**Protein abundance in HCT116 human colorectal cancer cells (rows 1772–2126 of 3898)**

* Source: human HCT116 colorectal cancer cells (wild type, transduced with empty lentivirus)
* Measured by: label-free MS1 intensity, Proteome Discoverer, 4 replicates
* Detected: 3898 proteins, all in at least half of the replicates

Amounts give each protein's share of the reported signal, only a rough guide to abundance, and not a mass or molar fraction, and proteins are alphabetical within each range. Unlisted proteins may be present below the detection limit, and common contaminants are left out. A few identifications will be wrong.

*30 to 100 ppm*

| gene | description |
| --- | --- |
| ABCC1 | Multidrug resistance-associated protein 1 |
| ACOT13 | Acyl-coenzyme A thioesterase 13 |
| ACSL5 | Long-chain-fatty-acid--CoA ligase 5 |
| ADD1 | Alpha-adducin |
| ADPRS | ADP-ribosylhydrolase ARH3 |
| ALDH2 | Aldehyde dehydrogenase, mitochondrial |
| ALDH4A1 | Delta-1-pyrroline-5-carboxylate dehydrogenase, mitochondrial |
| ANLN | Anillin |
| ANP32B | Acidic leucine-rich nuclear phosphoprotein 32 family member B |
| AP1M1 | AP-1 complex subunit mu-1 |
| AP2A2 | AP-2 complex subunit alpha-2 |
| AP2M1 | AP-2 complex subunit mu |
| AP3S1 | AP-3 complex subunit sigma-1 |
| ARHGAP12 | Rho GTPase-activating protein 12 |
| ARHGAP17 | Rho GTPase-activating protein 17 |
| ARHGEF1 | Rho guanine nucleotide exchange factor 1 |
| ARHGEF16 | Rho guanine nucleotide exchange factor 16 |
| ARHGEF7 | Rho guanine nucleotide exchange factor 7 |
| ARIH1 | E3 ubiquitin-protein ligase ARIH1 |
| ARL6IP5 | PRA1 family protein 3 |
| ARMC6 | Armadillo repeat-containing protein 6 |
| ARPC3 | Actin-related protein 2/3 complex subunit 3 |
| ASMTL | Probable bifunctional dTTP/UTP pyrophosphatase/methyltransferase protein |
| ASS1 | Argininosuccinate synthase |
| ATP6V0C | V-type proton ATPase 16 kDa proteolipid subunit c |
| ATP6V0D1 | V-type proton ATPase subunit d 1 |
| ATP6V1H | V-type proton ATPase subunit H |
| BAX | Apoptosis regulator BAX |
| BCAS2 | Pre-mRNA-splicing factor SPF27 |
| BCL2L13 | Bcl-2-like protein 13 |
| BLMH | Bleomycin hydrolase |
| BPNT2 | Golgi-resident adenosine 3',5'-bisphosphate 3'-phosphatase |
| BRI3BP | BRI3-binding protein |
| C3 | Complement C3 |
| C5orf22 | UPF0489 protein C5orf22 |
| CALD1 | Caldesmon |
| CBFB | Core-binding factor subunit beta |
| CCDC12 | Coiled-coil domain-containing protein 12 |
| CCDC6 | Coiled-coil domain-containing protein 6 |
| CCNB1 | G2/mitotic-specific cyclin-B1 |
| CD81 | CD81 antigen |
| CDC20 | Cell division cycle protein 20 homolog |
| CDC73 | Parafibromin |
| CDK11A | Cyclin-dependent kinase 11A |
| CDK5RAP3 | CDK5 regulatory subunit-associated protein 3 |
| CDKN2AIPNL | CDKN2AIP N-terminal-like protein |
| CHCHD3 | MICOS complex subunit MIC19 |
| CHD1 | Chromodomain-helicase-DNA-binding protein 1 |
| CHP1 | Calcineurin B homologous protein 1 |
| CHTOP | Chromatin target of PRMT1 protein |
| CHUK | Inhibitor of nuclear factor kappa-B kinase subunit alpha |
| CIAO1 | Probable cytosolic iron-sulfur protein assembly protein CIAO1 |
| CLTA | Clathrin light chain A |
| CLYBL | Citramalyl-CoA lyase, mitochondrial |
| CMAS | N-acylneuraminate cytidylyltransferase |
| CNN2 | Calponin-2 |
| CNPY3 | Protein canopy homolog 3 |
| COIL | Coilin |
| COLGALT1 | Procollagen galactosyltransferase 1 |
| COPS3 | COP9 signalosome complex subunit 3 |
| COPS7A | COP9 signalosome complex subunit 7a |
| COPS7B | COP9 signalosome complex subunit 7b |
| COPS8 | COP9 signalosome complex subunit 8 |
| CREB1 | Cyclic AMP-responsive element-binding protein 1 |
| CRYM | Ketimine reductase mu-crystallin |
| CRYZ | Quinone oxidoreductase |
| CSNK1A1 | Casein kinase I isoform alpha |
| CTR9 | RNA polymerase-associated protein CTR9 homolog |
| CUL2 | Cullin-2 |
| CUL5 | Cullin-5 |
| CWC27 | Spliceosome-associated protein CWC27 homolog |
| DAG1 | Dystroglycan 1 |
| DBT | Lipoamide acyltransferase component of branched-chain alpha-keto acid dehydrogenase complex, mitochondrial |
| DCAF7 | DDB1- and CUL4-associated factor 7 |
| DCK | Deoxycytidine kinase |
| DCPS | m7GpppX diphosphatase |
| DDAH1 | N(G),N(G)-dimethylarginine dimethylaminohydrolase 1 |
| DDAH2 | Putative hydrolase DDAH2 |
| DDT | D-dopachrome decarboxylase |
| DDX20 | Probable ATP-dependent RNA helicase DDX20 |
| DDX51 | ATP-dependent RNA helicase DDX51 |
| DDX52 | Probable ATP-dependent RNA helicase DDX52 |
| DDX56 | Probable ATP-dependent RNA helicase DDX56 |
| DHRS7 | Dehydrogenase/reductase SDR family member 7 |
| DHX16 | Pre-mRNA-splicing factor ATP-dependent RNA helicase DHX16 |
| DHX38 | Pre-mRNA-splicing factor ATP-dependent RNA helicase PRP16 |
| DLG1 | Disks large homolog 1 |
| DNAAF5 | Dynein axonemal assembly factor 5 |
| DNAJB4 | DnaJ homolog subfamily B member 4 |
| DNAJC11 | DnaJ homolog subfamily C member 11 |
| DNAJC3 | DnaJ homolog subfamily C member 3 |
| DNMBP | Dynamin-binding protein |
| DPH5 | Diphthine methyl ester synthase |
| DRAP1 | Dr1-associated corepressor |
| ECHDC1 | Ethylmalonyl-CoA decarboxylase |
| EDC3 | Enhancer of mRNA-decapping protein 3 |
| EEF1E1-BLOC1S5 | EEF1E1-BLOC1S5 readthrough (NMD candidate) |
| EGFR | Epidermal growth factor receptor |
| ELOVL1 | Very long chain fatty acid elongase 1 |
| ELP3 | Elongator complex protein 3 |
| EPS8 | Epidermal growth factor receptor kinase substrate 8 |
| ERCC6L | DNA excision repair protein ERCC-6-like |
| ESRP1 | Epithelial splicing regulatory protein 1 |
| EVPL | Envoplakin |
| EXOSC5 | Exosome complex component RRP46 |
| EXOSC6 | Exosome complex component MTR3 |
| FAHD2A | Oxaloacetate tautomerase FAHD2A, mitochondrial |
| FAM114A2 | Protein FAM114A2 |
| FANCI | Fanconi anemia group I protein |
| FASTKD2 | FAST kinase domain-containing protein 2, mitochondrial |
| FDPS | Farnesyl pyrophosphate synthase |
| FECH | Ferrochelatase, mitochondrial |
| FERMT1 | Fermitin family homolog 1 |
| FHL2 | Four and a half LIM domains protein 2 |
| FIP1L1 | Pre-mRNA 3'-end-processing factor FIP1 |
| FIS1 | Mitochondrial fission 1 protein |
| FKBP3 | Peptidyl-prolyl cis-trans isomerase FKBP3 |
| FKBP8 | Peptidyl-prolyl cis-trans isomerase FKBP8 |
| FMR1 | Fragile X messenger ribonucleoprotein 1 |
| FXR2 | RNA-binding protein FXR2 |
| GAK | Cyclin-G-associated kinase |
| GCLM | Glutamate--cysteine ligase regulatory subunit |
| GIT1 | ARF GTPase-activating protein GIT1 |
| GLS | Glutaminase kidney isoform, mitochondrial |
| GLUL | Glutamine synthetase |
| GNAI1 | Guanine nucleotide-binding protein G(i) subunit alpha-1 |
| GNPDA2 | Glucosamine-6-phosphate deaminase 2 |
| GOLGA3 | Golgin subfamily A member 3 |
| GOLPH3 | Golgi phosphoprotein 3 |
| GORASP2 | Golgi reassembly-stacking protein 2 |
| GPKOW | G-patch domain and KOW motifs-containing protein |
| GSDMD | Gasdermin-D |
| GTF2E2 | Transcription initiation factor IIE subunit beta |
| GTSF1 | Gametocyte-specific factor 1 |
| H0YHG0 | DnaJ homolog subfamily C member 14 |
| HEBP1 | Heme-binding protein 1 |
| HELLS | Lymphoid-specific helicase |
| HSD17B11 | Estradiol 17-beta-dehydrogenase 11 |
| HTRA2 | Serine protease HTRA2, mitochondrial |
| IFIT5 | Interferon-induced protein with tetratricopeptide repeats 5 |
| IGBP1 | Immunoglobulin-binding protein 1 |
| INF2 | Inverted formin-2 |
| IQGAP3 | Ras GTPase-activating-like protein IQGAP3 |
| ISOC1 | Isochorismatase domain-containing protein 1 |
| ITPR1 | Inositol 1,4,5-trisphosphate-gated calcium channel ITPR1 |
| KDM3B | Lysine-specific demethylase 3B |
| KIF23 | Kinesin-like protein KIF23 |
| KIF2C | Kinesin-like protein KIF2C |
| KLC3 | Kinesin light chain 3 |
| KPNA1 | Importin subunit alpha-5 |
| L7N2F9 | V-SNARE coiled-coil homology domain-containing protein |
| LAD1 | Ladinin-1 |
| LAMP1 | Lysosome-associated membrane glycoprotein 1 |
| LANCL1 | Glutathione S-transferase LANCL1 |
| LARP1 | La-related protein 1 |
| LAS1L | Ribosomal biogenesis protein LAS1L |
| LEMD3 | Inner nuclear membrane protein Man1 |
| LPP | Lipoma-preferred partner |
| LRWD1 | Leucine-rich repeat and WD repeat-containing protein 1 |
| LSM1 | U6 snRNA-associated Sm-like protein LSm1 |
| LSM14A | Protein LSM14 homolog A |
| LSM7 | U6 snRNA-associated Sm-like protein LSm7 |
| LTV1 | Protein LTV1 homolog |
| LYPLA1 | Acyl-protein thioesterase 1 |
| MACROD1 | ADP-ribose glycohydrolase MACROD1 |
| MACROH2A2 | Core histone macro-H2A.2 |
| MAGED2 | Melanoma-associated antigen D2 |
| MAP1S | Microtubule-associated protein 1S |
| MAP2K3 | Dual specificity mitogen-activated protein kinase kinase 3 |
| MAPK14 | Mitogen-activated protein kinase 14 |
| MAPRE2 | Microtubule-associated protein RP/EB family member 2 |
| MED17 | Mediator of RNA polymerase II transcription subunit 17 |
| MEMO1 | Protein MEMO1 |
| METTL16 | RNA N(6)-adenosine-methyltransferase METTL16 |
| MGME1 | Mitochondrial genome maintenance exonuclease 1 |
| MISP | Mitotic interactor and substrate of PLK1 |
| MRFAP1 | MORF4 family-associated protein 1 |
| MRPL10 | Large ribosomal subunit protein uL10m |
| MRPL2 | Large ribosomal subunit protein uL2m |
| MRPL22 | Large ribosomal subunit protein uL22m |
| MRPL40 | Large ribosomal subunit protein mL40 |
| MRPL49 | Large ribosomal subunit protein mL49 |
| MRPS12 | Small ribosomal subunit protein uS12m |
| MRPS23 | Small ribosomal subunit protein mS23 |
| MRPS35 | Small ribosomal subunit protein mS35 |
| MTA1 | Metastasis-associated protein MTA1 |
| MTIF2 | Translation initiation factor IF-2, mitochondrial |
| MTX1 | Metaxin-1 |
| MTX2 | Metaxin-2 |
| NAPA | Alpha-soluble NSF attachment protein |
| NCAPH | Condensin complex subunit 2 |
| NCEH1 | Neutral cholesterol ester hydrolase 1 |
| NCLN | BOS complex subunit NCLN |
| NCOA5 | Nuclear receptor coactivator 5 |
| NDUFA9 | NADH dehydrogenase [ubiquinone] 1 alpha subcomplex subunit 9, mitochondrial |
| NDUFB4 | NADH dehydrogenase [ubiquinone] 1 beta subcomplex subunit 4 |
| NDUFS4 | NADH dehydrogenase [ubiquinone] iron-sulfur protein 4, mitochondrial |
| NDUFS6 | NADH dehydrogenase [ubiquinone] iron-sulfur protein 6, mitochondrial |
| NELFA | Negative elongation factor A |
| NELFB | Negative elongation factor B |
| NENF | Neudesin |
| NHEJ1 | Non-homologous end-joining factor 1 |
| NIP7 | 60S ribosome subunit biogenesis protein NIP7 homolog |
| NIT2 | Omega-amidase NIT2 |
| NLRP2 | NACHT, LRR and PYD domains-containing protein 2 |
| NOC4L | Nucleolar complex protein 4 homolog |
| NOP53 | Ribosome biogenesis protein NOP53 |
| NQO2 | Ribosyldihydronicotinamide dehydrogenase [quinone] |
| NT5C2 | Cytosolic purine 5'-nucleotidase |
| NTMT1 | N-terminal Xaa-Pro-Lys N-methyltransferase 1 |
| NUDT2 | Bis(5'-nucleosyl)-tetraphosphatase [asymmetrical] |
| NUP188 | Nucleoporin NUP188 |
| NUP214 | Nuclear pore complex protein Nup214 |
| NUP50 | Nuclear pore complex protein Nup50 |
| PABIR2 | PABIR family member 2 |
| PAIP1 | Polyadenylate-binding protein-interacting protein 1 |
| PARN | Poly(A)-specific ribonuclease PARN |
| PARP4 | Protein mono-ADP-ribosyltransferase PARP4 |
| PAXBP1 | PAX3- and PAX7-binding protein 1 |
| PBDC1 | Protein PBDC1 |
| PCNP | PEST proteolytic signal-containing nuclear protein |
| PDIA5 | Protein disulfide-isomerase A5 |
| PEA15 | Astrocytic phosphoprotein PEA-15 |
| PEX14 | Peroxisomal membrane protein PEX14 |
| PFDN1 | Prefoldin subunit 1 |
| PGP | Glycerol-3-phosphate phosphatase |
| PGRMC2 | Membrane-associated progesterone receptor component 2 |
| PIN1 | Peptidyl-prolyl cis-trans isomerase NIMA-interacting 1 |
| PLAA | Phospholipase A-2-activating protein |
| PLEK2 | Pleckstrin-2 |
| PMM2 | Phosphomannomutase 2 |
| POLDIP2 | Polymerase delta-interacting protein 2 |
| POLDIP3 | Polymerase delta-interacting protein 3 |
| POLR1D | DNA-directed RNA polymerases I and III subunit RPAC2 |
| POLR2I | DNA-directed RNA polymerase II subunit RPB9 |
| POLRMT | DNA-directed RNA polymerase, mitochondrial |
| PPIH | Peptidyl-prolyl cis-trans isomerase H |
| PPL | Periplakin |
| PPP1R2 | Protein phosphatase inhibitor 2 |
| PPP2CA | Serine/threonine-protein phosphatase 2A catalytic subunit alpha isoform |
| PPP2R5D | Serine/threonine-protein phosphatase 2A 56 kDa regulatory subunit delta isoform |
| PPP6R1 | Serine/threonine-protein phosphatase 6 regulatory subunit 1 |
| PQBP1 | Polyglutamine-binding protein 1 |
| PRC1 | Protein regulator of cytokinesis 1 |
| PRIM1 | DNA primase small subunit |
| PRKACB | cAMP-dependent protein kinase catalytic subunit beta |
| PRPSAP1 | Phosphoribosyl pyrophosphate synthase-associated protein 1 |
| PRRC2A | Protein PRRC2A |
| PTBP3 | Polypyrimidine tract-binding protein 3 |
| PWP1 | Periodic tryptophan protein 1 homolog |
| PYM1 | Partner of Y14 and mago |
| RAB5A | Ras-related protein Rab-5A |
| RAB8A | Ras-related protein Rab-8A |
| RAC1 | Ras-related C3 botulinum toxin substrate 1 |
| RAC2 | Ras-related C3 botulinum toxin substrate 2 |
| RBM15 | RNA-binding protein 15 |
| RCL1 | RNA 3'-terminal phosphate cyclase-like protein |
| RFC3 | Replication factor C subunit 3 |
| RHOG | Rho-related GTP-binding protein RhoG |
| RIDA | 2-iminobutanoate/2-iminopropanoate deaminase |
| RIF1 | Telomere-associated protein RIF1 |
| RNF126 | E3 ubiquitin-protein ligase RNF126 |
| RPE | Ribulose-phosphate 3-epimerase |
| RPF1 | Ribosome production factor 1 |
| RPL37A | Large ribosomal subunit protein eL43 |
| RPRD1A | Regulation of nuclear pre-mRNA domain-containing protein 1A |
| S100A14 | Protein S100-A14 |
| S100A16 | Protein S100-A16 |
| SAAL1 | Protein SAAL1 |
| SCARB2 | Lysosome membrane protein 2 |
| SCYL1 | N-terminal kinase-like protein |
| SDAD1 | Protein SDA1 homolog |
| SEC61A1 | Protein transport protein Sec61 subunit alpha isoform 1 |
| SEH1L | Nucleoporin SEH1 |
| SHPK | Uncharacterized protein |
| SLC12A2 | Solute carrier family 12 member 2 |
| SMARCA4 | SWI/SNF-related matrix-associated actin-dependent regulator of chromatin subfamily A member 4 |
| SMARCD2 | SWI/SNF-related matrix-associated actin-dependent regulator of chromatin subfamily D member 2 |
| SMCHD1 | Structural maintenance of chromosomes flexible hinge domain-containing protein 1 |
| SMYD5 | Protein-lysine N-trimethyltransferase SMYD5 |
| SNRPB2 | U2 small nuclear ribonucleoprotein B'' |
| SNX3 | Sorting nexin-3 |
| SOD2 | Superoxide dismutase [Mn], mitochondrial |
| SPATS2 | Spermatogenesis-associated serine-rich protein 2 |
| SPATS2L | SPATS2-like protein |
| SPTLC1 | Serine palmitoyltransferase 1 |
| SRP14 | Signal recognition particle 14 kDa protein |
| STAM | Signal transducing adapter molecule 1 |
| SUCLG1 | Succinate--CoA ligase [ADP/GDP-forming] subunit alpha, mitochondrial |
| TACO1 | Translational activator of cytochrome c oxidase 1 |
| TANK | TRAF family member-associated NF-kappa-B activator |
| TATDN1 | Deoxyribonuclease TATDN1 |
| TBL1XR1 | F-box-like/WD repeat-containing protein TBL1XR1 |
| TECR | Very-long-chain enoyl-CoA reductase |
| THOC2 | THO complex subunit 2 |
| TIGAR | Fructose-2,6-bisphosphatase TIGAR |
| TIPRL | TIP41-like protein |
| TM9SF2 | Transmembrane 9 superfamily member 2 |
| TM9SF4 | Transmembrane 9 superfamily member 4 |
| TMEM165 | Putative divalent cation/proton antiporter TMEM165 |
| TNPO2 | Transportin-2 |
| TRIP10 | Cdc42-interacting protein 4 |
| TRIP13 | Pachytene checkpoint protein 2 homolog |
| TSG101 | Tumor susceptibility gene 101 protein |
| TSPYL1 | Testis-specific Y-encoded-like protein 1 |
| TXLNA | Alpha-taxilin |
| TXLNG | Gamma-taxilin |
| TYMS | Thymidylate synthase |
| UBR7 | Putative E3 ubiquitin-protein ligase UBR7 |
| UBXN7 | UBX domain-containing protein 7 |
| UFL1 | E3 UFM1-protein ligase 1 |
| URB1 | Nucleolar pre-ribosomal-associated protein 1 |
| USP19 | Ubiquitin carboxyl-terminal hydrolase 19 |
| USP9X | Ubiquitin carboxyl-terminal hydrolase 9X |
| UTP15 | U3 small nucleolar RNA-associated protein 15 homolog |
| UTP18 | U3 small nucleolar RNA-associated protein 18 homolog |
| UTP6 | U3 small nucleolar RNA-associated protein 6 homolog |
| VAMP3 | Vesicle-associated membrane protein 3 |
| VPS29 | Vacuolar protein sorting-associated protein 29 |
| WDHD1 | WD repeat and HMG-box DNA-binding protein 1 |
| WDR82 | WD repeat-containing protein 82 |
| XPO7 | Exportin-7 |
| YES1 | Tyrosine-protein kinase Yes |
| YKT6 | Synaptobrevin homolog YKT6 |
| YTHDF2 | YTH domain-containing family protein 2 |
| YTHDF3 | YTH domain-containing family protein 3 |
| ZC3H14 | Zinc finger CCCH domain-containing protein 14 |
| ZFR | Zinc finger RNA-binding protein |
| ZNF326 | DBIRD complex subunit ZNF326 |
| ZNF593 | Zinc finger protein 593 |
| ZW10 | Centromere/kinetochore protein zw10 homolog |

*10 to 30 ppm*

| symbol | description |
| --- | --- |
| BANF1 | Barrier-to-autointegration factor |
| CCNT1 | Cyclin-T1 |
| CNBP | CCHC-type zinc finger nucleic acid binding protein |
| DYNC1LI2 | Cytoplasmic dynein 1 light intermediate chain 2 |
| FAM83H | Protein FAM83H |
| HELZ | Probable helicase with zinc finger domain |
| LBR | Delta(14)-sterol reductase LBR |
| NEK9 | Serine/threonine-protein kinase Nek9 |
| NRBP1 | Nuclear receptor-binding protein |
| NSUN5 | 28S rRNA (cytosine-C(5))-methyltransferase |
| NUP37 | Nucleoporin Nup37 |
| PCBP3 | Poly(rC)-binding protein 3 |
| PPP6C | Serine/threonine-protein phosphatase 6 catalytic subunit |
| PRCP | Lysosomal Pro-X carboxypeptidase |
| PTPA | Serine/threonine-protein phosphatase 2A activator |
| RSU1 | Ras suppressor protein 1 |
| RTCA | RNA 3'-terminal phosphate cyclase |
| SH3PXD2B | SH3 and PX domain-containing protein 2B |
| SPC24 | Kinetochore protein Spc24 |
| STK4 | Serine/threonine-protein kinase 4 |
| TFIP11 | Tuftelin-interacting protein 11 |
| UTP11 | Probable U3 small nucleolar RNA-associated protein 11 |
| WDR74 | WD repeat-containing protein 74 |
| ZC3H11A | Zinc finger CCCH domain-containing protein 11A |